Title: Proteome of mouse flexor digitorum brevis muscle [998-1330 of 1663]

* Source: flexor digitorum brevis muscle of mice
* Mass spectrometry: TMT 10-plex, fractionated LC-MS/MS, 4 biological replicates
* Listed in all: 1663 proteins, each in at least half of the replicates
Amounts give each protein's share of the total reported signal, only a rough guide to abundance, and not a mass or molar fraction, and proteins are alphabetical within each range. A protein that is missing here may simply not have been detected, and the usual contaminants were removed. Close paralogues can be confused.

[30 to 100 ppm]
Aarsd1 (Alanyl-tRNA editing protein Aarsd1); Abcc9 (ATP-binding cassette sub-family C member 9); Abcf1 (ATP-binding cassette sub-family F member 1); Abcf2 (ATP-binding cassette sub-family F member 2); Abhd11 (sn-1-specific diacylglycerol lipase ABHD11); Ablim2 (Actin-binding LIM protein 2); Acacb (Acetyl-CoA carboxylase 2); Acot10 (Acyl-coenzyme A thioesterase 10, mitochondrial); Acot13 (Acyl-coenzyme A thioesterase 13); Acox1 (Peroxisomal acyl-coenzyme A oxidase 1); Actbl2 (Beta-actin-like protein 2); Acyp1 (Acylphosphatase-1); Adh1 (Alcohol dehydrogenase 1); Ado (2-aminoethanethiol dioxygenase); Ahcyl2 (Putative adenosylhomocysteinase 3); Aimp2 (Aminoacyl tRNA synthase complex-interacting multifunctional protein 2); Akr1b8 (Aldose reductase-related protein 2); Akt1 (RAC-alpha serine/threonine-protein kinase); Aldh7a1 (Alpha-aminoadipic semialdehyde dehydrogenase); Alyref (THO complex subunit 4); Ano10 (Anoctamin-10); Ap1b1 (AP-1 complex subunit beta-1); Ap2a1 (AP-2 complex subunit alpha-1); Ap2a2 (AP-2 complex subunit alpha-2); Ap2m1 (AP-2 complex subunit mu); Apmap (Adipocyte plasma membrane-associated protein); Apoc1 (Apolipoprotein C-I); Apod (Apolipoprotein D); Apoh (Beta-2-glycoprotein 1); Arpc3 (Actin-related protein 2/3 complex subunit 3).
Arpc5 (Actin-related protein 2/3 complex subunit 5); Art3 (Ecto-ADP-ribosyltransferase 3); Atad3a (ATPase family AAA domain-containing protein 3A); Atp1b2 (Sodium/potassium-transporting ATPase subunit beta-2); Atp2a2 (Sarcoplasmic/endoplasmic reticulum calcium ATPase 2); Atp6v1e1 (V-type proton ATPase subunit E 1); B2m (Beta-2-microglobulin); Bckdha (2-oxoisovalerate dehydrogenase subunit alpha, mitochondrial); Bcl2l13 (Bcl-2-like protein 13); Bpgm (Bisphosphoglycerate mutase); Camk2d (Calcium/calmodulin-dependent protein kinase type II subunit delta); Caprin1 (Caprin-1); Carnmt1 (Carnosine N-methyltransferase); Cars1 (Cysteine--tRNA ligase, cytoplasmic); Cbr4 (3-oxoacyl-[acyl-carrier-protein] reductase); Cd9 (CD9 antigen); Cdv3 (Protein CDV3); Cend1 (Cell cycle exit and neuronal differentiation protein 1); Cfb (Complement factor B); Chad (Chondroadherin); Chmp4b (Charged multivesicular body protein 4b); Cisd3 (CDGSH iron-sulfur domain-containing protein 3, mitochondrial); Clpp (ATP-dependent Clp protease proteolytic subunit, mitochondrial); Clybl (Citramalyl-CoA lyase, mitochondrial); Cmas (N-acylneuraminate cytidylyltransferase); Col18a1 (Collagen alpha-1(XVIII) chain); Col2a1 (Collagen alpha-1(II) chain); Copa (Coatomer subunit alpha); Copg1 (Coatomer subunit gamma-1); Cops3 (COP9 signalosome complex subunit 3).
Cops5 (COP9 signalosome complex subunit 5); Cops8 (COP9 signalosome complex subunit 8); Coq5 (2-methoxy-6-polyprenyl-1,4-benzoquinol methylase, mitochondrial); Cox7a2 (Cytochrome c oxidase subunit 7A2, mitochondrial); Cp (Ceruloplasmin); Cst3 (Cystatin-C); Cttn (Src substrate cortactin); Cul3 (Cullin-3); Cyb5a (Cytochrome b5); Dctn3 (Dynactin subunit 3); Ddah2 (Putative hydrolase DDAH2); Ddx19a (ATP-dependent RNA helicase DDX19A); Denr (Density-regulated protein); Dnaja3 (DnaJ homolog subfamily A member 3, mitochondrial); Dnajb11 (DnaJ homolog subfamily B member 11); Dnajc3 (DnaJ homolog subfamily C member 3); Dnm2 (Dynamin-2); Dync1i2 (Cytoplasmic dynein 1 intermediate chain 2); Dync1li1 (Cytoplasmic dynein 1 light intermediate chain 1); Dync1li2 (Cytoplasmic dynein 1 light intermediate chain 2); Dynll2 (Dynein light chain 2, cytoplasmic); Edf1 (Endothelial differentiation-related factor 1); Efemp1 (EGF-containing fibulin-like extracellular matrix protein 1); Eif2s2 (Eukaryotic translation initiation factor 2 subunit 2); Eif3l (Eukaryotic translation initiation factor 3 subunit L); Eif4g2 (Eukaryotic translation initiation factor 4 gamma 2); Eif6 (Eukaryotic translation initiation factor 6); Ensa (Alpha-endosulfine); Ephx1 (Epoxide hydrolase 1); Ephx2 (Bifunctional epoxide hydrolase 2).
Erh (Enhancer of rudimentary homolog); Eri3 (ERI1 exoribonuclease 3); Esyt1 (Extended synaptotagmin-1); F2 (Prothrombin); Fabp5 (Fatty acid-binding protein 5); Farsa (Phenylalanine--tRNA ligase alpha subunit); Fasn (Fatty acid synthase); Fbn2 (Fibrillin-2); Fech (Ferrochelatase, mitochondrial); Fitm1 (Fat storage-inducing transmembrane protein 1); Fkbp4 (Peptidyl-prolyl cis-trans isomerase FKBP4); Flnb (Filamin-B); Fscn1 (Fascin); Fth1 (Ferritin heavy chain); Fus (RNA-binding protein FUS); Gcsh (Glycine cleavage system H protein, mitochondrial); Gfm1 (Elongation factor G, mitochondrial); Glrx (Glutaredoxin-1); Gmps (GMP synthase [glutamine-hydrolyzing]); Gnas (Guanine nucleotide-binding protein G(s) subunit alpha isoforms XLas); Gpc1 (Glypican-1); Grhpr (Glyoxylate reductase/hydroxypyruvate reductase); Grn (Progranulin); Grpel1 (GrpE protein homolog 1, mitochondrial); H2bc7 (Histone H2B type 1-F/J/L); Hdgf (Hepatoma-derived growth factor); Hdhd2 (Haloacid dehalogenase-like hydrolase domain-containing protein 2); Hk1 (Hexokinase-1); Hmgb2 (High mobility group protein B2); Hmgcl (Hydroxymethylglutaryl-CoA lyase, mitochondrial).
Hmgn1 (Non-histone chromosomal protein HMG-14); Hmox2 (Heme oxygenase 2); Hnrnpdl (Heterogeneous nuclear ribonucleoprotein D-like); Hnrnpf (Heterogeneous nuclear ribonucleoprotein F); Hnrnpul2 (Heterogeneous nuclear ribonucleoprotein U-like protein 2); Hp1bp3 (Heterochromatin protein 1-binding protein 3); Hrg (Histidine-rich glycoprotein); Hsd17b8 ((3R)-3-hydroxyacyl-CoA dehydrogenase); Ide (Insulin-degrading enzyme); Impa1 (Inositol monophosphatase 1); Inppl1 (Phosphatidylinositol 3,4,5-trisphosphate 5-phosphatase 2); Isoc1 (Isochorismatase domain-containing protein 1); Itga6 (Integrin alpha-6); Itgb1 (Integrin beta-1); Itih2 (Inter-alpha-trypsin inhibitor heavy chain H2); Itih3 (Inter-alpha-trypsin inhibitor heavy chain H3); Itpa (Inosine triphosphate pyrophosphatase); Kars1 (Lysine--tRNA ligase); Kgd4 (Alpha-ketoglutarate dehydrogenase component 4); Khsrp (Far upstream element-binding protein 2); Klc1 (Kinesin light chain 1); Klhl31 (Kelch-like protein 31); Kpna1 (Importin subunit alpha-5); Kpna3 (Importin subunit alpha-4); Lancl1 (Glutathione S-transferase LANCL1); Lancl2 (LanC-like protein 2); Lars1 (Leucine--tRNA ligase, cytoplasmic); Lbr (Delta(14)-sterol reductase LBR); Lman1 (Protein ERGIC-53); Lmnb2 (Lamin-B2).
Lmod1 (Leiomodin-1); Lmod3 (Leiomodin-3); Lpp (Lipoma-preferred partner homolog); Lrpap1 (Alpha-2-macroglobulin receptor-associated protein); Lypla2 (Acyl-protein thioesterase 2); M6pr (Cation-dependent mannose-6-phosphate receptor); Macroh2a1 (Core histone macro-H2A.1); Macroh2a2 (Core histone macro-H2A.2); Magt1 (Dolichyl-diphosphooligosaccharide--protein glycosyltransferase subunit MAGT1); Maip1 (m-AAA protease-interacting protein 1, mitochondrial); Manf (Mesencephalic astrocyte-derived neurotrophic factor); Maob (Amine oxidase [flavin-containing] B); Map2k1 (Dual specificity mitogen-activated protein kinase kinase 1); Mapk14 (Mitogen-activated protein kinase 14); Mapk3 (Mitogen-activated protein kinase 3); Mapkapk2 (MAP kinase-activated protein kinase 2); Mapre2 (Microtubule-associated protein RP/EB family member 2); Mccc2 (Methylcrotonoyl-CoA carboxylase beta chain, mitochondrial); Me3 (NADP-dependent malic enzyme, mitochondrial); Mesd (LRP chaperone MESD); Mfap2 (Microfibrillar-associated protein 2); Mif (Macrophage migration inhibitory factor); Mlip (Muscular LMNA-interacting protein); Mlycd (Malonyl-CoA decarboxylase, mitochondrial); Mmut (Methylmalonyl-CoA mutase, mitochondrial); Mospd1 (Motile sperm domain-containing protein 1); Mpc2 (Mitochondrial pyruvate carrier 2); Mrpl12 (Large ribosomal subunit protein bL12m); Mtnd1 (NADH-ubiquinone oxidoreductase chain 1); Mtnd5 (NADH-ubiquinone oxidoreductase chain 5).
Mtpn (Myotrophin); Mtx1 (Metaxin-1); Mtx2 (Metaxin-2); Mybbp1a (Myb-binding protein 1A); Myh14 (Myosin-14); Myl4 (Myosin light chain 4); Myom1 (Myomesin-1); Napa (Alpha-soluble NSF attachment protein); Naxe (NAD(P)H-hydrate epimerase); Ndrg1 (Protein NDRG1); Ndufa3 (NADH dehydrogenase [ubiquinone] 1 alpha subcomplex subunit 3); Ndufb2 (NADH dehydrogenase [ubiquinone] 1 beta subcomplex subunit 2, mitochondrial); Nek7 (Serine/threonine-protein kinase Nek7); Nfs1 (Cysteine desulfurase); Nme1 (Nucleoside diphosphate kinase A); Nol3 (Nucleolar protein 3); Nomo1 (BOS complex subunit NOMO1); Nono (Non-POU domain-containing octamer-binding protein); Nqo1 (NAD(P)H dehydrogenase [quinone] 1); Nras (GTPase NRas); Oat (Ornithine aminotransferase, mitochondrial); Ociad1 (OCIA domain-containing protein 1); Osbp (Oxysterol-binding protein 1); Pafah1b1 (Platelet-activating factor acetylhydrolase IB subunit beta); Pak2 (Serine/threonine-protein kinase PAK 2); Pals2 (Protein PALS2); Parva (Alpha-parvin); Pcolce (Procollagen C-endopeptidase enhancer 1); Pcp4l1 (Purkinje cell protein 4-like protein 1); Pcyox1 (Prenylcysteine oxidase 1).
Pcyt1a (Choline-phosphate cytidylyltransferase A); Pdcd5 (Programmed cell death protein 5); Pdk4 ([Pyruvate dehydrogenase (acetyl-transferring)] kinase isozyme 4, mitochondrial); Pepd (Xaa-Pro dipeptidase); Pfdn1 (Prefoldin subunit 1); Pgam1 (Phosphoglycerate mutase 1); Pin1 (Peptidyl-prolyl cis-trans isomerase NIMA-interacting 1); Pkia (cAMP-dependent protein kinase inhibitor alpha); Plpbp (Pyridoxal phosphate homeostasis protein); Pmm2 (Phosphomannomutase 2); Pmpca (Mitochondrial-processing peptidase subunit alpha); Ppif (Peptidyl-prolyl cis-trans isomerase F, mitochondrial); Ppil1 (Peptidyl-prolyl cis-trans isomerase-like 1); Ppm1a (Protein phosphatase 1A); Ppm1b (Protein phosphatase 1B); Ppp2r5a (Serine/threonine-protein phosphatase 2A 56 kDa regulatory subunit alpha isoform); Ppp5c (Serine/threonine-protein phosphatase 5); Prg4 (Proteoglycan 4); Prmt1 (Protein arginine N-methyltransferase 1); Prpf19 (Pre-mRNA-processing factor 19); Prune1 (Exopolyphosphatase PRUNE1); Psmd4 (26S proteasome non-ATPase regulatory subunit 4); Psmd7 (26S proteasome non-ATPase regulatory subunit 7); Psmd9 (26S proteasome non-ATPase regulatory subunit 9); Ptma (Prothymosin alpha); Ptpn11 (Tyrosine-protein phosphatase non-receptor type 11); Purb (Transcriptional regulator protein Pur-beta); Pygb (Glycogen phosphorylase, brain form); Qars1 (Glutamine--tRNA ligase); Qki (KH domain-containing RNA-binding protein QKI).
Rab1b (Ras-related protein Rab-1B); Rab21 (Ras-related protein Rab-21); Rab5a (Ras-related protein Rab-5A); Rab5b (Ras-related protein Rab-5B); Rab5c (Ras-related protein Rab-5C); Rab6a (Ras-related protein Rab-6A); Rad23b (UV excision repair protein RAD23 homolog B); Ran (GTP-binding nuclear protein Ran); Rap1a (Ras-related protein Rap-1A); Rap1b (Ras-related protein Rap-1b); Rbbp7 (Histone-binding protein RBBP7); Rcsd1 (CapZ-interacting protein); Rpl27a (Large ribosomal subunit protein uL15); Rpl31 (Large ribosomal subunit protein eL31); Rpl35 (Large ribosomal subunit protein uL29); Rpl38 (Large ribosomal subunit protein eL38); Rpl9 (Large ribosomal subunit protein uL6); Rpn2 (Dolichyl-diphosphooligosaccharide--protein glycosyltransferase subunit 2); Rps23 (Small ribosomal subunit protein uS12); Rps26 (Small ribosomal subunit protein eS26); Rps27a (Ubiquitin-ribosomal protein eS31 fusion protein); Rras (Ras-related protein R-Ras); Sacm1l (Phosphatidylinositol-3-phosphatase SAC1); Sar1a (Small COPII coat GTPase SAR1A); Sar1b (Small COPII coat GTPase SAR1B); Sccpdh (Saccharopine dehydrogenase-like oxidoreductase); Sdr39u1 (Epimerase family protein SDR39U1); Sec31a (Protein transport protein Sec31A); Septin11 (Septin-11); Set (Protein SET).
Sf3b3 (Splicing factor 3B subunit 3); Sfpq (Splicing factor, proline- and glutamine-rich); Sfxn3 (Sideroflexin-3); Sgcg (Gamma-sarcoglycan); Sh3bgrl3 (SH3 domain-binding glutamic acid-rich-like protein 3); Shmt2 (Serine hydroxymethyltransferase, mitochondrial); Sirt2 (NAD-dependent protein deacetylase sirtuin-2); Slc16a3 (Monocarboxylate transporter 4); Snd1 (Staphylococcal nuclease domain-containing protein 1); Snrpd2 (Small nuclear ribonucleoprotein Sm D2); Snx2 (Sorting nexin-2); Sod3 (Extracellular superoxide dismutase [Cu-Zn]); Spryd4 (SPRY domain-containing protein 4); Sra1 (Steroid receptor RNA activator 1); Ssbp1 (Single-stranded DNA-binding protein, mitochondrial); Sub1 (Activated RNA polymerase II transcriptional coactivator p15); Sugt1 (Protein SGT1 homolog); Sun1 (SUN domain-containing protein 1); Svil (Supervillin); Sync (Syncoilin); Taco1 (Translational activator of cytochrome c oxidase 1); Tapt1 (Transmembrane anterior posterior transformation protein 1); Tars1 (Threonine--tRNA ligase 1, cytoplasmic); Tbcb (Tubulin-folding cofactor B); Thrap3 (Thyroid hormone receptor-associated protein 3); Timm13 (Mitochondrial import inner membrane translocase subunit Tim13); Timm44 (Mitochondrial import inner membrane translocase subunit TIM44); Timm50 (Mitochondrial import inner membrane translocase subunit TIM50); Timm8a1 (Mitochondrial import inner membrane translocase subunit Tim8 A); Timm8b (Mitochondrial import inner membrane translocase subunit Tim8 B).
Tmed10 (Transmembrane emp24 domain-containing protein 10); Tmed2 (Transmembrane emp24 domain-containing protein 2); Tmem11 (Transmembrane protein 11, mitochondrial); Tmod1 (Tropomodulin-1); Tnmd (Tenomodulin); Tnnt1 (Troponin T, slow skeletal muscle); Tom1 (Target of Myb1 membrane trafficking protein); Tor1aip1 (Torsin-1A-interacting protein 1); Trappc3 (Trafficking protein particle complex subunit 3); Trim28 (Transcription intermediary factor 1-beta); Tsc22d3 (TSC22 domain family protein 3); Tubb2a (Tubulin beta-2A chain); Txn2 (Thioredoxin, mitochondrial); Txndc5 (Thioredoxin domain-containing protein 5); Txnl1 (Thioredoxin-like protein 1); U2af1 (Splicing factor U2AF 35 kDa subunit); U2af2 (Splicing factor U2AF 65 kDa subunit); Ubap2l (Ubiquitin-associated protein 2-like); Ube2d3 (Ubiquitin-conjugating enzyme E2 D3); Ube2i (SUMO-conjugating enzyme UBC9); Ube2k (Ubiquitin-conjugating enzyme E2 K); Ube2v1 (Ubiquitin-conjugating enzyme E2 variant 1); Ubl5 (Ubiquitin-like protein 5); Uchl3 (Ubiquitin carboxyl-terminal hydrolase isozyme L3); Ufc1 (Ubiquitin-fold modifier-conjugating enzyme 1); Ufd1 (Ubiquitin recognition factor in ER-associated degradation protein 1); Usp14 (Ubiquitin carboxyl-terminal hydrolase 14); Usp15 (Ubiquitin carboxyl-terminal hydrolase 15); Usp9x (Ubiquitin carboxyl-terminal hydrolase 9X); Vwa8 (von Willebrand factor A domain-containing protein 8).
Wars1 (Tryptophan--tRNA ligase, cytoplasmic); Wfs1 (Wolframin); Xdh (Xanthine dehydrogenase/oxidase).